3-Methoxy-4-hydroxyphenylglycol sulfate

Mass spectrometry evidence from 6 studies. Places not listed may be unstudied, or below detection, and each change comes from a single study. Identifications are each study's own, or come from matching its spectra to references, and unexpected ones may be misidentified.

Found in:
• jejunum lumen (Homo sapiens) [1 study]
• intestinal lumen (Homo sapiens) [1 study]
• urine (Homo sapiens) [1 study]
• cecal contents (Mus musculus) [1 study]
• cecal contents (Mus musculus with Eggerthella lenta) [1 study]
• large intestine contents (Mus musculus) [1 study]
• large intestine contents (Mus musculus with Eggerthella lenta) [1 study]
• small intestine contents (Mus musculus) [1 study]
• small intestine contents (Mus musculus with Eggerthella lenta) [1 study]
• urine (Rattus norvegicus) [1 study]
• cerebrospinal fluid (Rattus norvegicus) [1 study]